**Macaca fascicularis RELCH, RAB11 binding and LisH domain, coiled-coil and HEAT repeat containing [G7PWW7]**

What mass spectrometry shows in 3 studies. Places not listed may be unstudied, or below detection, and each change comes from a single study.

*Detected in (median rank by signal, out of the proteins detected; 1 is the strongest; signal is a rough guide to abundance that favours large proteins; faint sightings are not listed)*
* cerebral cortex — rank 1300 of 5300 (1 study)
* spinal cord — rank 1800 of 5200 (1 study)
* sperm — rank 1000 of 1500 (1 study)

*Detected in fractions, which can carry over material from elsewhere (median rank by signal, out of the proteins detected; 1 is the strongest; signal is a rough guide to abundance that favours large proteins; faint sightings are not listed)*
* cerebral cortex, synaptosomes — rank 1500 of 7900 (1 study)